== Soluble proteins of Arabidopsis thaliana seedlings, size-exclusion fractions combined (1 to 306 of 6121) ==

Whole Arabidopsis thaliana seedlings were extracted under native conditions, and the soluble extract was separated by size-exclusion chromatography so that proteins and their complexes elute by size. Each fraction was digested and analysed by label-free proteomics, and summing the fractions gives an overview of the soluble seedling proteome. The study used these co-elution profiles to infer protein–protein and protein–metabolite complexes.

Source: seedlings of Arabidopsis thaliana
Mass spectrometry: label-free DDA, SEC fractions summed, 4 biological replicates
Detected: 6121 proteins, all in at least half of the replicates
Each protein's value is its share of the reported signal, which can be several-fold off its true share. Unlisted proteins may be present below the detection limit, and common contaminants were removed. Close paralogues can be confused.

rbcL, Ribulose bisphosphate carboxylase large chain [4.9%]
GAPC2, Glyceraldehyde-3-phosphate dehydrogenase GAPC2, cytosolic [2.4%]
MS1, 5-methyltetrahydropteroyltriglutamate--homocysteine methyltransferase 1 [1.7%]
RBCS-2B/RBCS-3B, Ribulose bisphosphate carboxylase small subunit 2B, chloroplastic [1.6%]
AT1G07930, GTP binding Elongation factor Tu family protein [1.6%]
RCA, Ribulose bisphosphate carboxylase/oxygenase activase, chloroplastic [1.5%]
CAT3, Catalase-3 [1%]
LOS1, Elongation factor 2 [1%]
TRX3, Thioredoxin H3 [0.85%]
GSTF2, Glutathione S-transferase F2 [0.84%]
SAHH1, Adenosylhomocysteinase 1 [0.8%]
HSP90-2, Heat shock protein 90-2 [0.79%]
CPN60B1, Chaperonin 60 subunit beta 1, chloroplastic [0.78%]
RBCS-1A, Ribulose bisphosphate carboxylase small subunit 1A, chloroplastic [0.77%]
CPN60A1, Chaperonin 60 subunit alpha 1, chloroplastic [0.77%]
TKL-1, Transketolase-1, chloroplastic [0.76%]
ENO2, Bifunctional enolase 2/transcriptional activator [0.7%]
HSP70-1, Heat shock 70 kDa protein 1 [0.68%]
GSTF9, Glutathione S-transferase F9 [0.64%]
PGK1, Phosphoglycerate kinase 1, chloroplastic [0.61%]
FBA8, Fructose-bisphosphate aldolase 8, cytosolic [0.57%]
MDH1, Malate dehydrogenase 1, cytoplasmic [0.57%]
APX1, L-ascorbate peroxidase 1, cytosolic [0.55%]
PSBP1, Oxygen-evolving enhancer protein 2-1, chloroplastic [0.55%]
PGK3, Phosphoglycerate kinase 3, cytosolic [0.54%]
FBA2, Fructose-bisphosphate aldolase 2, chloroplastic [0.51%]
ACT7, Actin-7 [0.45%]
GAPB, Glyceraldehyde-3-phosphate dehydrogenase GAPB, chloroplastic [0.45%]
GLO1, Glycolate oxidase 1 [0.45%]
RAN1/RAN3/RAN2, GTP-binding nuclear protein Ran-1 [0.44%]
CYP20-3, Peptidyl-prolyl cis-trans isomerase CYP20-3, chloroplastic [0.43%]
DHAR1, Glutathione S-transferase DHAR1, mitochondrial [0.43%]
AT5G62700.1, tubulin beta chain 3 [0.43%]
NAI2, TSA1-like protein [0.42%]
HSP90-5, Heat shock protein 90-5, chloroplastic [0.41%]
CTIMC, Triosephosphate isomerase, cytosolic [0.41%]
CICDH, Cytosolic isocitrate dehydrogenase [NADP] [0.41%]
BCA1, Beta carbonic anhydrase 1, chloroplastic [0.39%]
AT1G50010, tubulin alpha-2 chain [0.39%]
EIF4A1, Eukaryotic initiation factor 4A-1 [0.39%]
GAPA1, Glyceraldehyde-3-phosphate dehydrogenase GAPA1, chloroplastic [0.39%]
At4g23670, Polyketide cyclase/dehydrase and lipid transport superfamily protein [0.38%]
PRXIIB, Peroxiredoxin-2B [0.38%]
GLT1, Glutamate synthase 1 [NADH], chloroplastic [0.37%]
FSD1, Superoxide dismutase [Fe] 1, chloroplastic [0.36%]
MDAR1, Monodehydroascorbate reductase 1, peroxisomal [0.35%]
GLN2, Glutamine synthetase, chloroplastic/mitochondrial [0.34%]
GLU1, Ferredoxin-dependent glutamate synthase 1, chloroplastic/mitochondrial [0.33%]
CDC48A, Cell division control protein 48 homolog A [0.31%]
HSP70-6, Heat shock 70 kDa protein 6, chloroplastic [0.3%]
SAM1, S-adenosylmethionine synthase 1 [0.3%]
CPN20, 20 kDa chaperonin, chloroplastic [0.3%]
CPN60, Chaperonin CPN60, mitochondrial [0.3%]
GDCST, Aminomethyltransferase, mitochondrial [0.29%]
At1g09640, Probable elongation factor 1-gamma 1 [0.28%]
GLX1, Lactoylglutathione lyase GLX1 [0.27%]
At1g53240, Malate dehydrogenase 1, mitochondrial [0.27%]
MDAR5, Monodehydroascorbate reductase, chloroplastic/mitochondrial [0.26%]
At1g09310, Protein of unknown function, DUF538 [0.26%]
NSP1, Thiohydroximate-O-sulfate sulfur/sulfate-lyase (nitrile-forming) NSP1 [0.26%]
PRXIIE, Peroxiredoxin-2E, chloroplastic [0.25%]
AHB1, Anaerobic nitrite reductase AHB1 [0.25%]
ASP2, Aspartate aminotransferase, cytoplasmic isozyme 1 [0.25%]
CORI3, Cystine lyase CORI3 [0.25%]
NADP-ME2, NADP-dependent malic enzyme 2 [0.25%]
At5g19510, Elongation factor 1-beta 2 [0.24%]
CLPC1, Chaperone protein ClpC1, chloroplastic [0.24%]
SHM1, Serine hydroxymethyltransferase 1, mitochondrial [0.24%]
SHM4, Serine hydroxymethyltransferase 4 [0.24%]
GRF1, 14-3-3-like protein GF14 chi [0.23%]
TCTP1, Translationally-controlled tumor protein 1 [0.23%]
GSTF7, Glutathione S-transferase F7 [0.23%]
CHC1, Clathrin heavy chain 1 [0.23%]
UGP2, UTP--glucose-1-phosphate uridylyltransferase 2 [0.23%]
ACO1, Aconitate hydratase 1 [0.22%]
At3g58610, Ketol-acid reductoisomerase, chloroplastic [0.22%]
LAP1, Leucine aminopeptidase 1 [0.22%]
GSTF10, Glutathione S-transferase F10 [0.22%]
METK4, S-adenosylmethionine synthase 4 [0.22%]
PRF1, Profilin-1 [0.21%]
BAS1, 2-Cys peroxiredoxin BAS1, chloroplastic [0.21%]
NIT1, Nitrilase 1 [0.21%]
METK3, S-adenosylmethionine synthase 3 [0.21%]
HSP70-15, Heat shock 70 kDa protein 15 [0.21%]
RGP1, UDP-arabinopyranose mutase 1 [0.2%]
AAE3, Oxalate--CoA ligase [0.2%]
At4g23680, Polyketide cyclase/dehydrase and lipid transport superfamily protein [0.19%]
ACT2, Actin-2 [0.19%]
GSTU20, Glutathione S-transferase U20 [0.19%]
ADK1, Adenosine kinase 1 [0.19%]
PGM2, Probable 2,3-bisphosphoglycerate-independent phosphoglycerate mutase 2 [0.18%]
PBP1, PYK10-binding protein 1 [0.18%]
ADH1, Alcohol dehydrogenase class-P [0.18%]
At1g57720, Probable elongation factor 1-gamma 2 [0.17%]
RBG7, Glycine-rich RNA-binding protein 7 [0.17%]
BCA2, Beta carbonic anhydrase 2, chloroplastic [0.17%]
GGAT1, Glutamate--glyoxylate aminotransferase 1 [0.17%]
OASA1, Cysteine synthase 1 [0.17%]
CRC, 12S seed storage protein CRC [0.17%]
GSTF6, Glutathione S-transferase F6 [0.17%]
PSBO1, Oxygen-evolving enhancer protein 1-1, chloroplastic [0.17%]
PPC1, Phosphoenolpyruvate carboxylase 1 [0.17%]
ANN1, Annexin D1 [0.17%]
GLDP1, Glycine dehydrogenase (decarboxylating) 1, mitochondrial [0.17%]
At1g23190, Probable phosphoglucomutase, cytoplasmic 1 [0.17%]
CDSP32, Thioredoxin-like protein CDSP32, chloroplastic [0.16%]
At1g30230, Elongation factor 1-delta 1 [0.16%]
PCK1, Phosphoenolpyruvate carboxykinase (ATP) 1 [0.16%]
At1g32060, Phosphoribulokinase, chloroplastic [0.16%]
PLDALPHA1, Phospholipase D alpha 1 [0.16%]
GDH2, Glutamate dehydrogenase 2 [0.16%]
PPA6, Soluble inorganic pyrophosphatase 6, chloroplastic [0.15%]
VHA-A, V-type proton ATPase catalytic subunit A [0.15%]
MLP423, MLP-like protein 423 [0.15%]
TUFA, Elongation factor Tu, mitochondrial [0.15%]
AT5G13420.1, Aldolase-type TIM barrel family protein [0.15%]
MTHFR1, Methylenetetrahydrofolate reductase (NADH) 1 [0.15%]
CYSC1, Bifunctional L-3-cyanoalanine synthase/cysteine synthase C1, mitochondrial [0.15%]
PGDH1, D-3-phosphoglycerate dehydrogenase 1, chloroplastic [0.14%]
PRF2, Profilin-2 [0.14%]
APXS, L-ascorbate peroxidase S, chloroplastic/mitochondrial [0.14%]
PRXIIF, Peroxiredoxin-2F, mitochondrial [0.14%]
THFS, Formate--tetrahydrofolate ligase [0.14%]
CARB, Carbamoyl phosphate synthase arginine-specific large chain, chloroplastic [0.14%]
GLN1-2, Glutamine synthetase cytosolic isozyme 1-2 [0.14%]
ASP5, Aspartate aminotransferase, chloroplastic [0.14%]
At2g36580, Pyruvate kinase family protein [0.14%]
At2g37660, Uncharacterized protein At2g37660, chloroplastic [0.13%]
HEMC, Porphobilinogen deaminase, chloroplastic [0.13%]
At5g08690/At5g08670/At5g08680, ATP synthase subunit beta-2, mitochondrial [0.13%]
At2g31390, Probable fructokinase-1 [0.13%]
RRF, Ribosome-recycling factor, chloroplastic [0.13%]
FBA1, Fructose-bisphosphate aldolase 1, chloroplastic [0.13%]
atpB, ATP synthase subunit beta, chloroplastic [0.13%]
LOX2, Lipoxygenase 2, chloroplastic [0.13%]
GSA2, Glutamate-1-semialdehyde 2,1-aminomutase 2, chloroplastic [0.13%]
SIR, Assimilatory sulfite reductase (ferredoxin), chloroplastic [0.12%]
NIR1, Ferredoxin--nitrite reductase, chloroplastic [0.12%]
ADH2, Alcohol dehydrogenase class-3 [0.12%]
FBA3, Fructose-bisphosphate aldolase 3, chloroplastic [0.12%]
FDH1, Formate dehydrogenase, chloroplastic/mitochondrial [0.12%]
PETs, Polyprotein of EF-Ts, chloroplastic [0.12%]
ARF1, ADP-ribosylation factor 1 [0.12%]
FBA6, Fructose-bisphosphate aldolase 6, cytosolic [0.12%]
RBCS-1B, Ribulose bisphosphate carboxylase small subunit 1B, chloroplastic [0.12%]
OMT1, Flavone 3'-O-methyltransferase 1 [0.12%]
PGD3, 6-phosphogluconate dehydrogenase, decarboxylating 3, chloroplastic [0.12%]
DRT112, Plastocyanin major isoform, chloroplastic [0.12%]
ASP1, Aspartate aminotransferase, mitochondrial [0.12%]
PREP1, Presequence protease 1, chloroplastic/mitochondrial [0.12%]
MS2, 5-methyltetrahydropteroyltriglutamate--homocysteine methyltransferase 2 [0.12%]
At4g34450, Coatomer subunit gamma [0.12%]
At3g47520, Malate dehydrogenase, chloroplastic [0.12%]
CRA1, 12S seed storage protein CRA1 [0.11%]
ACO3, Aconitate hydratase 3, mitochondrial [0.11%]
THI1, Thiamine thiazole synthase, chloroplastic [0.11%]
IDH5, Isocitrate dehydrogenase [NAD] catalytic subunit 5, mitochondrial [0.11%]
GSTF8, Glutathione S-transferase F8, chloroplastic [0.11%]
CBSX3, CBS domain-containing protein CBSX3, mitochondrial [0.11%]
GSTU19, Glutathione S-transferase U19 [0.11%]
GSL-OH, Probable 2-oxoacid dependent dioxygenase [0.11%]
ASN2, Asparagine synthetase [glutamine-hydrolyzing] 2 [0.11%]
AED3, Aspartyl protease AED3 [0.11%]
HPR, Glycerate dehydrogenase HPR, peroxisomal [0.11%]
At1g09620, Leucine--tRNA ligase, cytoplasmic [0.11%]
atpA, ATP synthase subunit alpha, chloroplastic [0.11%]
ARP1, Large ribosomal subunit protein uL3z [0.11%]
NTF2B, Nuclear transport factor 2B [0.1%]
CAC2, Biotin carboxylase, chloroplastic [0.1%]
GGP1, Gamma-glutamyl peptidase 1 [0.1%]
APS1, ATP sulfurylase 1, chloroplastic [0.1%]
IMDH1, 3-isopropylmalate dehydrogenase 1, chloroplastic [0.1%]
SBP2, Selenium-binding protein 2 [0.1%]
UBA1, Ubiquitin-activating enzyme E1 1 [0.099%]
OASB, Cysteine synthase, chloroplastic/chromoplastic [0.098%]
ALAAT1, Alanine aminotransferase 1, mitochondrial [0.098%]
CPN60B2, Chaperonin 60 subunit beta 2, chloroplastic [0.098%]
BIP1, Heat shock 70 kDa protein BIP1 [0.098%]
CPEFG, Elongation factor G, chloroplastic [0.098%]
ELF5A-2, Eukaryotic translation initiation factor 5A-2 [0.097%]
At1g29880, Glycine--tRNA ligase, mitochondrial 1 [0.097%]
IIL1, 3-isopropylmalate dehydratase large subunit, chloroplastic [0.097%]
At2g21390, Coatomer subunit alpha-2 [0.097%]
UP3, Stress-response A/B barrel domain-containing protein UP3 [0.096%]
AOR, NADPH-dependent alkenal/one oxidoreductase, chloroplastic [0.096%]
GSTL3, Glutathione S-transferase L3 [0.095%]
At3g55800, Sedoheptulose-1,7-bisphosphatase, chloroplastic [0.095%]
PGM1, 2,3-bisphosphoglycerate-independent phosphoglycerate mutase 1 [0.094%]
At2g20420, Succinate--CoA ligase [ADP-forming] subunit beta, mitochondrial [0.094%]
MPA1, Puromycin-sensitive aminopeptidase [0.094%]
RACK1A, Small ribosomal subunit protein RACK1z [0.094%]
AT5G19780.1, tubulin alpha-5 [0.093%]
TPP2, Tripeptidyl-peptidase 2 [0.093%]
PHS1, Alpha-glucan phosphorylase 1 [0.092%]
At1g76160, SKU5 similar 5 [0.092%]
GSH1, Glutamate--cysteine ligase, chloroplastic [0.091%]
VHA-B1, V-type proton ATPase subunit B1 [0.091%]
PDIL1-1, Protein disulfide isomerase-like 1-1 [0.091%]
CCT8, T-complex protein 1 subunit theta [0.091%]
PPC2, Phosphoenolpyruvate carboxylase 2 [0.09%]
RPL4A, Large ribosomal subunit protein uL4z [0.09%]
BAM5, Beta-amylase 5 [0.09%]
NDK1, Nucleoside diphosphate kinase 1 [0.089%]
GPX6, Probable phospholipid hydroperoxide glutathione peroxidase 6, mitochondrial [0.089%]
GAPC1, Glyceraldehyde-3-phosphate dehydrogenase GAPC1, cytosolic [0.089%]
RPS4A, Small ribosomal subunit protein eS4z [0.089%]
CP31A, 31 kDa ribonucleoprotein, chloroplastic [0.088%]
CAD9, Probable cinnamyl alcohol dehydrogenase 9 [0.088%]
DHAR2, Glutathione S-transferase DHAR2 [0.088%]
CAT2, Catalase-2 [0.088%]
GLO2, Glycolate oxidase 2 [0.087%]
MDAR2, Monodehydroascorbate reductase 2 [0.087%]
ACO2, Aconitate hydratase 2, mitochondrial [0.087%]
LPD1, Dihydrolipoyl dehydrogenase 1, mitochondrial [0.087%]
PMDH1, Malate dehydrogenase 1, peroxisomal [0.086%]
GRF3, 14-3-3-like protein GF14 psi [0.086%]
RFNR1, Ferredoxin--NADP reductase, root isozyme 1, chloroplastic [0.086%]
At3g62530, ARM repeat superfamily protein [0.085%]
RPL9B, Large ribosomal subunit protein uL6z/uL6y [0.085%]
TIM, Triosephosphate isomerase, chloroplastic [0.085%]
TUBB4, Tubulin beta-4 chain [0.085%]
CCT2, T-complex protein 1 subunit beta [0.085%]
AT2G30200.1, catalytics [0.084%]
CCT7, T-complex protein 1 subunit eta [0.084%]
CCOAOMT1, Caffeoyl-CoA O-methyltransferase 1 [0.084%]
CHLI1, Magnesium-chelatase subunit ChlI-1, chloroplastic [0.084%]
AT5G19820.1, ARM repeat superfamily protein [0.083%]
At5g02240, Uncharacterized protein At5g02240 [0.083%]
DHAR3, Glutathione S-transferase DHAR3, chloroplastic [0.083%]
PAB1, Proteasome subunit alpha type-2-A [0.083%]
HSP70-9, Heat shock 70 kDa protein 9, mitochondrial [0.081%]
RPS18A, Small ribosomal subunit protein uS13z/uS13y/uS13x [0.081%]
MP3, Probable steroid-binding protein 3 [0.081%]
CCT5, T-complex protein 1 subunit epsilon [0.081%]
CCT3, T-complex protein 1 subunit gamma [0.08%]
GDI2, Guanosine nucleotide diphosphate dissociation inhibitor 2 [0.079%]
RPI3, Probable ribose-5-phosphate isomerase 3, chloroplastic [0.079%]
RPS27AB/RPS27AA, Ubiquitin-ribosomal protein eS31y fusion protein [0.078%]
UMK3, UMP-CMP kinase 3 [0.077%]
AKR4C8, Aldo-keto reductase family 4 member C8 [0.077%]
RIDA, Reactive Intermediate Deaminase A, chloroplastic [0.077%]
PED1, 3-ketoacyl-CoA thiolase 2, peroxisomal [0.076%]
HSP90-7, Endoplasmin homolog [0.076%]
PER32, Peroxidase 32 [0.076%]
RPT6A, 26S proteasome regulatory subunit 8 homolog A [0.076%]
RPL12C/RPL12A, Large ribosomal subunit protein bL12cx [0.075%]
RPSaA, Small ribosomal subunit protein uS2z [0.075%]
UGD2, UDP-glucose 6-dehydrogenase 2 [0.075%]
ALDH2C4, Aldehyde dehydrogenase family 2 member C4 [0.075%]
RPS8A, Small ribosomal subunit protein eS8z [0.074%]
RHM1, Trifunctional UDP-glucose 4,6-dehydratase/UDP-4-keto-6-deoxy-D-glucose 3,5-epimerase/UDP-4-keto-L-rhamnose-reductase RHM1 [0.074%]
SOX, Sulfite oxidase [0.074%]
SEC31B, Protein transport protein SEC31 homolog B [0.074%]
PMDH2, Malate dehydrogenase 2, peroxisomal [0.073%]
YchF1, Obg-like ATPase 1 [0.073%]
RPL5A, Large ribosomal subunit protein uL18z [0.072%]
ALDH11A3, NADP-dependent glyceraldehyde-3-phosphate dehydrogenase [0.072%]
IPP2, Isopentenyl-diphosphate Delta-isomerase II, chloroplastic [0.072%]
TSN2, Ribonuclease TUDOR 2 [0.072%]
PSAT1, Phosphoserine aminotransferase 1, chloroplastic [0.071%]
ALATS, Alanine--tRNA ligase [0.071%]
At2g32240, FUNCTIONS IN: molecular_function unknown [0.071%]
At4g24830, Argininosuccinate synthase, chloroplastic [0.071%]
HSP70-3, Heat shock 70 kDa protein 3 [0.07%]
TGG1, Myrosinase 1 [0.07%]
CLPT1, ATP-dependent Clp protease ATP-binding subunit CLPT1, chloroplastic [0.07%]
SUS1, Sucrose synthase 1 [0.07%]
DHS2, Phospho-2-dehydro-3-deoxyheptonate aldolase 2, chloroplastic [0.07%]
NDPK3, Nucleoside diphosphate kinase III, chloroplastic/mitochondrial [0.069%]
At3g26450, Polyketide cyclase/dehydrase and lipid transport superfamily protein [0.068%]
At4g31480, Coatomer subunit beta-1 [0.068%]
CCT4, T-complex protein 1 subunit delta [0.068%]
4CLL7, 4-coumarate--CoA ligase-like 7 [0.068%]
SAM2, S-adenosylmethionine synthase 2 [0.067%]
AT5G26280, TRAF-like family protein [0.067%]
NRS/ER, Bifunctional dTDP-4-dehydrorhamnose 3,5-epimerase/dTDP-4-dehydrorhamnose reductase [0.067%]
GRF10, 14-3-3-like protein GF14 epsilon [0.067%]
BXL4, Beta-D-xylosidase 4 [0.066%]
CSY4, Citrate synthase 4, mitochondrial [0.066%]
RPN1A, 26S proteasome non-ATPase regulatory subunit 2 homolog A [0.066%]
GAD2, Glutamate decarboxylase 2 [0.066%]
RPT1A, 26S proteasome regulatory subunit 7 homolog A [0.065%]
APM1, Aminopeptidase M1 [0.065%]
RPS2B/RPS2A, Small ribosomal subunit protein uS5y/uS5u/uS5v [0.065%]
RPL8A, Large ribosomal subunit protein uL2z [0.064%]
RPS9B, Small ribosomal subunit protein uS4z [0.064%]
PDX13, Pyridoxal 5'-phosphate synthase subunit PDX1.3 [0.064%]
At1g60710, Probable aldo-keto reductase 4 [0.064%]
PAD1, Proteasome subunit alpha type-7-A [0.064%]
AIG2B, Protein AIG2 B [0.064%]
RBG8, Glycine-rich RNA-binding protein 8 [0.064%]
At5g19440, NAD(P)-binding Rossmann-fold superfamily protein [0.063%]
AHB2, Anaerobic nitrite reductase AHB2 [0.063%]
At5g58330, Malate dehydrogenase [NADP], chloroplastic [0.063%]
ACLB-1, ATP-citrate synthase beta chain protein 1 [0.063%]
At5g28840, GDP-mannose 3,5-epimerase [0.063%]
At3g55410, 2-oxoglutarate dehydrogenase, E1 component [0.063%]
ISPG, 4-hydroxy-3-methylbut-2-en-1-yl diphosphate synthase (ferredoxin), chloroplastic [0.063%]
RPS3AA, Small ribosomal subunit protein eS1z [0.063%]
NMT1, Phosphoethanolamine N-methyltransferase 1 [0.063%]
RPL13B, Large ribosomal subunit protein eL13z [0.062%]
CCT1, T-complex protein 1 subunit alpha [0.062%]
RPT3, 26S proteasome regulatory subunit 6B homolog [0.062%]
MLP43, MLP-like protein 43 [0.062%]
OOP, Organellar oligopeptidase A, chloroplastic/mitochondrial [0.062%]
IDH1, Isocitrate dehydrogenase [NAD] regulatory subunit 1, mitochondrial [0.062%]

Rubisco large chain leads the list, followed by cytosolic glyceraldehyde-3-phosphate dehydrogenase GAPC2, methionine synthase, Rubisco small subunits, elongation factor Tu and Rubisco activase; Calvin cycle and glycolytic enzymes such as glyceraldehyde-3-phosphate dehydrogenases, phosphoglycerate kinases and aldolases are also prominent. S-adenosylhomocysteine hydrolase, catalase, chaperonins and HSP70/HSP90 chaperones are also among the most abundant rows. Values are each protein's share of the total intensity, not absolute amounts. Because this is a native soluble extract, membrane-bound complexes such as the thylakoid NDH complex (subunit ndhK) are poorly represented.